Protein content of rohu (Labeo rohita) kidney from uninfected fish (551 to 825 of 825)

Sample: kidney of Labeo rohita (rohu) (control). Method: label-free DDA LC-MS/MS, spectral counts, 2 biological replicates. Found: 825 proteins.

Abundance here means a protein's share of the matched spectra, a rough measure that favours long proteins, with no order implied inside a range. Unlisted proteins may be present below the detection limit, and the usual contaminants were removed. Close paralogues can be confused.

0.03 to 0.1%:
  ATXN7L3, Ataxin-7-like protein 3 [A0A498N3B1]
  ND5, NADH-ubiquinone oxidoreductase chain 5 [H9C4X4]
  ROHU_000631, Calponin [A0A498P452]
  ROHU_000633, 40S ribosomal protein S28 [A0A498P454]
  ROHU_000669, Uncharacterized protein [A0A498MGH6]
  ROHU_000696, 60S ribosomal protein L30 [A0A498N016]
  ROHU_002989, 60S ribosomal L23a [A0A498NCC9]
  ROHU_004856, 60S ribosomal protein L28 [A0A498NGN3]
  ROHU_004934, Cathepsin S-like protein [A0A498N840]
  ROHU_004992, Endoplasmic reticulum resident 44 [A0A498NEK6]
  ROHU_005226, Ankyrin-3-like isoform X5 [A0A498NCQ5]
  ROHU_005309, F-box only 50 [A0A498LE53]
  ROHU_005551, Alcohol dehydrogenase class-3 [A0A498MXR4]
  ROHU_005573, Fermitin family-like protein [A0A498N227]
  ROHU_005693, Enoyl-delta isomerase mitochondrial-like isoform X1 [A0A498MX93]
  ROHU_006100, Ceruloplasmin [A0A498MX98]
  ROHU_006218, N-acetylated-alpha-linked acidic dipeptidase [A0A498MU97]
  ROHU_006300, Cytochrome P450 2K1-like protein [A0A498MRD5]
  ROHU_006511, Heterochromatin protein 1-binding protein 3 [A0A498MUK5]
  ROHU_007649, 3-beta-hydroxysterol Delta (14)-reductase [A0A498LKS9]
  ROHU_007826, ES1 mitochondrial-like protein [A0A498MGQ3]
  ROHU_007838, Lambda-crystallin-like protein [A0A498MAL2]
  ROHU_008756, Cytochrome c oxidase polypeptide Va [A0A498M8G5]
  ROHU_008823, Putative tapasin (Tpsn) [A0A498M2R2]
  ROHU_009293, Aldehyde dehydrogenase family 9 member A1-B-like protein [A0A498LEV5]
  ROHU_009598, Profilin [A0A498LY02]
  ROHU_009641, Integrin alpha-M-like protein [A0A498M210]
  ROHU_010203, Maillard deglycase [A0A498LYB8]
  ROHU_010923, ADP-ribosylation factor 4 [A0A498LSX2]
  ROHU_011115, Lysozyme g [A0A498LRC5]
  ROHU_011334, Cytochrome c oxidase subunit 4 [A0A498LTU8]
  ROHU_011341, Transaldolase [A0A498LLW6]
  ROHU_011823, Peroxisomal sarcosine oxidase [A0A498LJB2]
  ROHU_011870, Dehydrogenase reductase SDR family member 13-like protein [A0A498LHI3]
  ROHU_011881, Unconventional myosin-Ic-like isoform X1 [A0A498LHU8]
  ROHU_012140, Periostin isoform X1 [A0A498LEZ7]
  ROHU_012251, Lectin-like protein [A0A498LJ52]
  ROHU_012431, Heterogeneous nuclear ribonucleo Q isoform X1 [A0A498LFA4]
  ROHU_012707, L-lactate dehydrogenase [A0A498LAU6]
  ROHU_013088, Bactericidal permeability-increasing protein [A0A498LA39]
  ROHU_013261, Transport Sec61 subunit alpha-like 1 [A0A498L605]
  ROHU_013390, Complement C3-like protein [A0A498L4P6]
  ROHU_013421, alanine transaminase [A0A498L4U3]
  ROHU_013449, Coatomer subunit beta [A0A498L4Z1]
  ROHU_013470, Formin 1 [A0A498L4X8]
  ROHU_013475, 40S ribosomal protein S11 [A0A498L9A3]
  ROHU_013570, Aspartate--tRNA ligase, cytoplasmic [A0A498L4J6]
  ROHU_014211, T-complex protein 1 subunit eta [A0A498NUZ4]
  ROHU_014475, Neuroblast differentiation-associated AHNAK isoform X1 [A0A498NU79]
  ROHU_014549, ADP-ribosylation factor 6 [A0A498NTC1]
  ROHU_014842, Carnitine O-palmitoyltransferase mitochondrial [A0A498NR22]
  ROHU_015056, Proteasome subunit alpha type [A0A498NQY9]
  ROHU_015057, Synaptophysin 1 [A0A498NS18]
  ROHU_015110, Guanine nucleotide-binding subunit beta-2-like 1 [A0A498M5K9]
  ROHU_015180, 60S ribosomal L22 [A0A498MW18]
  ROHU_015418, Myosin regulatory light chain skeletal muscle isoform [A0A498NP10]
  ROHU_015855, Acyl carrier protein [A0A498NMR6]
  ROHU_015971, Deoxyribonuclease [A0A498NLQ4]
  ROHU_016225, Vacuolar protein sorting-associated protein 29 [A0A498NKF0]
  ROHU_016228, Calcium-transporting ATPase [A0A498NKL7]
  ROHU_016745, Epidermal retinol dehydrogenase 2-like protein [A0A498NIH3]
  ROHU_018143, 60S ribosomal protein L13a [A0A498NBD8]
  ROHU_018641, Malic enzyme [A0A498NAP3]
  ROHU_018657, RNA helicase [A0A498N489]
  ROHU_018679, MOB phocein isoform X3 [A0A498N7G9]
  ROHU_018883, Heterogeneous nuclear ribonucleo A B-like protein [A0A498NBG2]
  ROHU_019264, 40S ribosomal protein S6 [A0A498NBX9]
  ROHU_019465, Ubiquitin carboxyl-terminal hydrolase [A0A498N1H3]
  ROHU_019706, Annexin [A0A498NDV2]
  ROHU_019788, Glutamate dehydrogenase [A0A498N0H7]
  ROHU_019822, Enoyl-mitochondrial [A0A498MUH8]
  ROHU_019922, Adipocyte plasma membrane-associated protein [A0A498NDS9]
  ROHU_020140, Saccharopine dehydrogenase-like oxidoreductase [A0A498N3L1]
  ROHU_020183, Proteasome subunit beta [A0A498N6J0]
  ROHU_020228, 60S ribosomal protein L18a [A0A498LIH2]
  ROHU_020723, Acidic leucine-rich nuclear phospho 32 family member E isoform X1 [A0A498N3E4]
  ROHU_020926, Interleukin enhancer-binding factor 2 [A0A498NBZ6]
  ROHU_021387, Fumarylacetoacetase [A0A498NA62]
  ROHU_021846, Proteasome subunit beta [A0A498MYG1]
  ROHU_022915, NADH dehydrogenase [ubiquinone] iron-sulfur protein 4, mitochondrial [A0A498MPP0]
  ROHU_023079, Chloride intracellular channel 5-like isoform X1 [A0A498MUY3]
  ROHU_023146, Guanine nucleotide-binding subunit beta-4 [A0A498MNF8]
  ROHU_023195, DNA-(apurinic or apyrimidinic site) endonuclease [A0A498MXE5]
  ROHU_023303, AP complex subunit beta [A0A498MT56]
  ROHU_023493, 60S ribosomal L22-like protein [A0A498MSK2]
  ROHU_024187, Small ribosomal subunit protein uS15 [A0A498MJQ6]
  ROHU_024821, EH domain-containing 4-like protein [A0A498MHF3]
  ROHU_025300, Hydroxyacylglutathione mitochondrial isoform X1 [A0A498MFI3]
  ROHU_025315, Alpha-2-macroglobulin receptor-associated [A0A498MJN9]
  ROHU_025328, Complex I-23kD [A0A498MMX0]
  ROHU_025381, Acyl-dehydrogenase family member mitochondrial [A0A498MK72]
  ROHU_025667, Eukaryotic peptide chain release factor subunit 1 [A0A498MQY2]
  ROHU_026230, Succinyl-CoA:3-ketoacid-coenzyme A transferase [A0A498MG85]
  ROHU_026239, Activating signal cointegrator 1 complex subunit 3 [A0A498MF00]
  ROHU_026520, Peroxiredoxin-6-like protein [A0A498MG46]
  ROHU_026754, Cadherin-1 [A0A498MFD4]
  ROHU_026913, 60S ribosomal protein L31 [A0A498MC52]
  ROHU_026975, 26S protease regulatory subunit 6A [A0A498MJ03]
  ROHU_027421, 60S ribosomal L24 [A0A498M7V0]
  ROHU_027852, RNA helicase [A0A498M4M1]
  ROHU_027887, 2-oxoisovalerate dehydrogenase subunit mitochondrial [A0A498ME07]
  ROHU_028009, Carboxypeptidase [A0A498L5Q4]
  ROHU_028618, Fructose-bisphosphate aldolase [A0A498M0I3]
  ROHU_028774, Desmoplakin-like protein [A0A498M4C7]
  ROHU_028796, Sodium/potassium-transporting ATPase subunit alpha [A0A498M548]
  ROHU_029030, Transgelin [A0A498LYG1]
  ROHU_029310, Mitogen-activated protein kinase [A0A498M6P1]
  ROHU_029413, Glutamine--tRNA ligase [A0A498LZ02]
  ROHU_029627, Ribosomal protein L15 [A0A498LVN5]
  ROHU_029803, Enoyl-delta isomerase mitochondrial-like isoform X1 [A0A498LYJ3]
  ROHU_029969, non-specific serine/threonine protein kinase [A0A498LV59]
  ROHU_030532, Aldehyde dehydrogenase [A0A498LSN9]
  ROHU_030592, FERM domain-containing 6-like isoform X1 [A0A498LS50]
  ROHU_030740, RuvB-like helicase [A0A498LQK9]
  ROHU_030847, Dolichyl-diphosphooligosaccharide--protein glycosyltransferase subunit KCP2 [A0A498LPF0]
  ROHU_030988, protein-serine/threonine phosphatase [A0A498LWX4]
  ROHU_031047, ELAV 1 isoform X1 [A0A498LT55]
  ROHU_031445, Cytochrome c oxidase polypeptide Vb [A0A498LNK7]
  ROHU_031796, Epidermal growth factor receptor kinase substrate 8 3 isoform X1 [A0A498LP35]
  ROHU_032220, Sarcosine dehydrogenase, mitochondrial [A0A498LI17]
  ROHU_032351, Histone-like protein [A0A498LH16]
  ROHU_032826, Ribosomal protein L19 [A0A498LE14]
  ROHU_033390, Transmembrane emp24 domain-containing 4-like protein [A0A498LFE7]
  ROHU_033750, T-complex 1 subunit zeta [A0A498LGF3]
  ROHU_033978, Solute carrier organic anion transporter family member 2A1-like protein [A0A498LDM9]
  ROHU_034235, Alpha-2-macroglobulin-like protein [A0A498L6A5]
  ROHU_034367, 40S ribosomal S10 [A0A498LD02]
  ROHU_035141, Dolichyl-diphosphooligosaccharide--protein glycosyltransferase subunit STT3B [A0A498LFS4]
  ROHU_035534, Butyrophilin 2 isoform X2 [A0A498LDI2]
  ROHU_035629, Iron-responsive element-binding protein 2 [A0A498LII5]
  ROHU_035655, Pecanex-like protein [A0A498LHW1]
  ROHU_036229, Polymerase I and transcript release factor-like protein [A0A498N817]
  ROHU_036325, Arf-GAP with Rho-GAP ANK repeat and PH domain-containing 1-like protein [A0A498NEC8]

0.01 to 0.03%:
  COQ6, Ubiquinone biosynthesis monooxygenase COQ6, mitochondrial [A0A498LSD3]
  EIF3A, Eukaryotic translation initiation factor 3 subunit A [A0A498L5W0]
  EIF3C, Eukaryotic translation initiation factor 3 subunit C [A0A498MRL6]
  MRI1, Methylthioribose-1-phosphate isomerase [A0A498N520]
  NADPHQ1, NAD(P)H dehydrogenase [quinone] 1-like protein [A0A172E1Q5]
  POR, NADPH--cytochrome P450 reductase [A0A498LF62]
  ROHU_003826, Twinfilin-1 [A0A498NTA0]
  ROHU_004635, Complement component 1 Q subcomponent-binding protein, mitochondrial [A0A498NKL6]
  ROHU_005330, Beta-glucuronidase [A0A498N2U6]
  ROHU_005633, 26S protease regulatory subunit 10B [A0A498NBU2]
  ROHU_005734, Uridine phosphorylase [A0A498MVF6]
  ROHU_006071, Antigen peptide transporter 1 [A0A498MXL7]
  ROHU_006519, Inter-alpha-trypsin inhibitor heavy chain H3-like isoform X2 [A0A498MTS8]
  ROHU_006533, Sorcin [A0A498LG84]
  ROHU_006830, WD repeat-containing 1 [A0A498MPH1]
  ROHU_007891, Atriopeptidase [A0A498ME50]
  ROHU_009509, Peroxiredoxin-4 [A0A498L8V5]
  ROHU_010004, Gamma-glutamyltranspeptidase 1-like protein [A0A498LW37]
  ROHU_010449, Histidine triad nucleotide-binding 1 [A0A498LW95]
  ROHU_010637, Uncharacterized protein [A0A498LUS7]
  ROHU_010902, Glutamyl-tRNA synthetase [A0A498LPV0]
  ROHU_011324, F-actin-capping protein subunit alpha [A0A498MZB2]
  ROHU_011880, Unconventional myosin-Ic isoform X1 [A0A498LHJ3]
  ROHU_012124, 59 kDa serine/threonine-protein kinase [A0A498LH55]
  ROHU_012363, Sodium/potassium-transporting ATPase subunit beta [A0A498LE90]
  ROHU_012701, Pyruvate mitochondrial-like protein [A0A498LB27]
  ROHU_012952, 15-hydroxyprostaglandin dehydrogenase [A0A498L7V7]
  ROHU_013079, 26S proteasome non-ATPase regulatory subunit 6 [A0A498LCJ0]
  ROHU_013092, Eukaryotic translation initiation factor 2 subunit 3 [A0A498LEC0]
  ROHU_013104, Thiamine diphosphokinase [A0A498L766]
  ROHU_013549, Dihydropyrimidinase [A0A498L4W1]
  ROHU_013588, ATP-dependent 6-phosphofructokinase [A0A498L4B7]
  ROHU_013623, T-complex 1 subunit alpha [A0A498L2V9]
  ROHU_014001, Lipoamide acyltransferase component [A0A498NZ94]
  ROHU_014217, Pyruvate mitochondrial-like protein [A0A498NTR3]
  ROHU_014421, Glucosamine-6-phosphate isomerase [A0A498NSS4]
  ROHU_014776, Diadenosine tetraphosphate synthetase [A0A498NS73]
  ROHU_015258, Alpha-L-fucosidase [A0A498NQ43]
  ROHU_015368, Delta(3,5)-Delta(2,4)-dienoyl-mitochondrial [A0A498NP92]
  ROHU_015415, Amine oxidase [A0A498NNS7]
  ROHU_015710, Phospholipid hydroperoxide glutathione mitochondrial-like protein [A0A498NP32]
  ROHU_015839, COP9 signalosome complex subunit 1 [A0A498NIJ4]
  ROHU_016019, Proteasome activator complex subunit 2 [A0A498NMM5]
  ROHU_016024, 5-oxoprolinase [A0A498NLG1]
  ROHU_016128, Thioredoxin-disulfide reductase [A0A498NL18]
  ROHU_016213, Isocitrate dehydrogenase [A0A498NKD0]
  ROHU_016226, GPN-loop GTPase 3 [A0A498NKJ5]
  ROHU_016235, Actin-depolymerizing factor [A0A498NKF8]
  ROHU_016318, Eukaryotic translation initiation factor 2 subunit 1 [A0A498NKW3]
  ROHU_016476, AP complex subunit beta [A0A498NK81]
  ROHU_016667, Ferritin [A0A498NIV8]
  ROHU_016734, Calcium/calmodulin-dependent protein kinase [A0A498NIW6]
  ROHU_017660, Neutral alpha-glucosidase AB-like isoform X1 [A0A498NCT8]
  ROHU_018380, Dynactin subunit 2 isoform X2 [A0A498NC63]
  ROHU_018381, Methionine--tRNA ligase, cytoplasmic [A0A498NF02]
  ROHU_018533, 60S ribosomal protein L10a [A0A498NF37]
  ROHU_018934, Glucosamine-6-phosphate isomerase [A0A498NET5]
  ROHU_019089, Heat shock 70 kDa 4-like protein [A0A498N2T4]
  ROHU_019306, Phosphoethanolamine N-methyltransferase 3-like isoform X2 [A0A498N828]
  ROHU_019382, Protein-serine/threonine phosphatase [A0A498N651]
  ROHU_019906, Prosaposin-like isoform X1 [A0A498N4B3]
  ROHU_020126, Proteasome subunit alpha type [A0A498NDE3]
  ROHU_020180, Glutathione S-transferase [A0A498N3F8]
  ROHU_020255, Ubiquitin-conjugating enzyme E2 N [A0A498N6E6]
  ROHU_020351, Proliferation-associated 2G4 [A0A498MY64]
  ROHU_020567, Dipeptidyl peptidase 3 [A0A498N600]
  ROHU_020774, Thiopurine S-methyltransferase [A0A498NAT0]
  ROHU_020787, Prolyl endopeptidase [A0A498MWM1]
  ROHU_020809, 3-hydroxyisobutyrate dehydrogenase [A0A498MZS1]
  ROHU_020973, Selenide, water dikinase [A0A498L5L4]
  ROHU_021169, ATP-binding cassette sub-family D member 3-like protein [A0A498N1Z7]
  ROHU_021248, Complement C3-like protein [A0A498MZG2]
  ROHU_021393, Pro-interleukin-16-like protein [A0A498N0E1]
  ROHU_022124, small monomeric GTPase [A0A498N7M2]
  ROHU_022132, Alpha-adducin isoform X1 [A0A498N6U6]
  ROHU_022331, Nuclear pore membrane glycoprotein 210 [A0A498MU58]
  ROHU_022594, Plastin-3 [A0A498MZT6]
  ROHU_023041, Arp2/3 complex 34 kDa subunit [A0A498MY97]
  ROHU_023136, RNA helicase [A0A498MNF1]
  ROHU_023316, Ester hydrolase C11orf54-like protein [A0A498N1E7]
  ROHU_024192, Coatomer subunit beta [A0A498MP80]
  ROHU_024271, COP9 signalosome complex subunit 4 [A0A498MM59]
  ROHU_024716, Carboxypeptidase [A0A498MW59]
  ROHU_025186, Carboxylic ester hydrolase [A0A498MFY2]
  ROHU_025333, Lectin-like protein [A0A498MG28]
  ROHU_025925, Interferon-induced 44-like protein [A0A498MCZ1]
  ROHU_026252, Beta-ureidopropionase [A0A498MHN3]
  ROHU_026477, Ubiquitinyl hydrolase 1 [A0A498MAE5]
  ROHU_026559, 26S proteasome AAA-ATPase subunit RPT1 [A0A498MEA3]
  ROHU_027171, PRKCA-binding protein [A0A498M7Q3]
  ROHU_027325, FAM49A isoform X1 [A0A498LDK9]
  ROHU_028180, Metalloendopeptidase [A0A498M3B5]
  ROHU_028849, Cysteine-S-conjugate beta-lyase 2 [A0A498M4C1]
  ROHU_028866, Splicing factor U2AF subunit [A0A498M0H8]
  ROHU_028872, Ribonucloprotein [A0A498MA66]
  ROHU_029060, Ras-related protein Rab-14 [A0A498LYJ4]
  ROHU_029262, LIM and SH3 domain protein 1 [A0A498LWE3]
  ROHU_029417, Sulfotransferase [A0A498LZH9]
  ROHU_029499, KH domain-containing, RNA-binding, signal transduction-associated protein 1 [A0A498LWG3]
  ROHU_029530, Glutathione peroxidase [A0A498LWG8]
  ROHU_029844, Dimethylargininase [A0A498M2T9]
  ROHU_030031, Asparagine synthetase [glutamine-hydrolyzing] [A0A498M0X4]
  ROHU_030033, Asparagine--tRNA cytoplasmic [A0A498M1S6]
  ROHU_030045, Mitochondrial amidoxime-reducing component 1-like protein [A0A498LSC4]
  ROHU_030200, Peptidylprolyl isomerase [A0A498LWN3]
  ROHU_030594, Alpha-1,4 glucan phosphorylase [A0A498LA35]
  ROHU_030645, Epoxide hydrolase [A0A498LYU7]
  ROHU_030648, Ribosome-binding 1-like isoform X1 [A0A498LQ72]
  ROHU_030689, Kynurenine--oxoglutarate transaminase 1 isoform X1 [A0A498LQ81]
  ROHU_030698, 60S ribosomal protein L12 [A0A498LPL3]
  ROHU_030808, Putative 2-ketogluconate reductase [A0A498LPY7]
  ROHU_030874, Histone deacetylase 6-like isoform X1 [A0A498LT47]
  ROHU_030917, Galactokinase [A0A498LR24]
  ROHU_030948, calcium/calmodulin-dependent protein kinase [A0A498LTN7]
  ROHU_031139, Heterogeneous nuclear ribonucleo A1-like protein [A0A498LSH0]
  ROHU_031754, CCT-epsilon [A0A498LK15]
  ROHU_031858, High mobility group B2-like protein [A0A498LMZ7]
  ROHU_031938, Alpha-galactosidase [A0A498LIL7]
  ROHU_032034, Aldehyde dimeric NADP-preferring-like isoform X1 [A0A498LLN3]
  ROHU_032320, Septin [A0A498LGV3]
  ROHU_033325, Cytoplasmic dynein 1 heavy chain 1 isoform X2 [A0A498LBI5]
  ROHU_033495, Vimentin [A0A498LIF3]
  ROHU_033933, Calpain-2 catalytic subunit-like protein [A0A498L8F5]
  ROHU_034210, Nucleoredoxin [A0A498LAH8]
  ROHU_034259, C-factor-like protein [A0A498LEY8]
  ROHU_034262, Dynamin-2 isoform X3 [A0A498L759]
  ROHU_034381, Aminopeptidase [A0A498L5J2]
  ROHU_034944, Granulins-like isoform X4 [A0A498L823]
  ROHU_035254, KH domain-RNA-signal transduction-associated 1-like protein [A0A498LVV4]
  ROHU_035421, Dimethylglycine mitochondrial [A0A498MPE4]
  ROHU_035598, Cytoplasmic dynein 1 heavy chain 1 [A0A498LJD8]
  ROHU_035681, TBC1 domain family member 1 isoform X2 [A0A498L925]
  ROHU_035847, Bifunctional coenzyme A synthase [A0A498L3R0]
  ROHU_036019, tRNA selenocysteine 1-associated protein 1 [A0A498NQ77]
  ROHU_036251, Propionate--CoA ligase [A0A498NCJ1]
  ROHU_036275, Glycine hydroxymethyltransferase [A0A498N951]
  ROHU_036504, Complement C3-like protein [A0A498MYP0]
  ROHU_036741, Complement C3-like protein [A0A498MM93]
  ROHU_036852, Cold-inducible RNA-binding B-like isoform X1 [A0A498MH85]
  ROHU_037237, 116 kDa U5 small nuclear ribonucleoprotein component [A0A498M6Y5]
  RPS3A, 40S ribosomal protein S3a [A0A498LV15]
  SUCLA2, Succinate--CoA ligase [A0A498NNW1]